**TGGT1_271880 (B-box zinc finger domain-containing protein), Toxoplasma gondii**

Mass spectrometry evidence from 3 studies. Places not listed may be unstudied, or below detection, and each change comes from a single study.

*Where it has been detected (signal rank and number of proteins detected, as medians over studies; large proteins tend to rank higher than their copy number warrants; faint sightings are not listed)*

tachyzoites; no. 2900 of 4800 (2 studies, 2700 to 3000)

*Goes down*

Toxoplasma gondii GT1 tachyzoites purified from infected human foreskin fibroblast cultures | iron depletion (deferoxamine) vs control | 3.4x (n=3)

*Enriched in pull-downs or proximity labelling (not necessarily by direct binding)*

streptavidin pull-downs from Toxoplasma gondii RH tachyzoites grown in human fibroblasts | FRM1-TurboID biotinylation vs parental strain without TurboID | quantified only in FRM1-TurboID (n=3)